Title: I79_019365, [Pyruvate dehydrogenase [acetyl-transferring]]-phosphatase 2, mitochondrial in Cricetulus griseus

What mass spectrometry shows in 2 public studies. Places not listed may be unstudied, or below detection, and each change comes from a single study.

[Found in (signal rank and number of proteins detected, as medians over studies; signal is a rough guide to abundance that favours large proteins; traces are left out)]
CHO-K1GS cells; no. 1900 of 4700 (1 study)
CHO-K1 cells; no. 3500 of 5500 (1 study)

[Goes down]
stationary phase (168 h) vs exponential growth phase (96 h) — non-antibody-producing CHO-K1GS cells grown in shake-flask culture — quantified only in Exponential (n=4)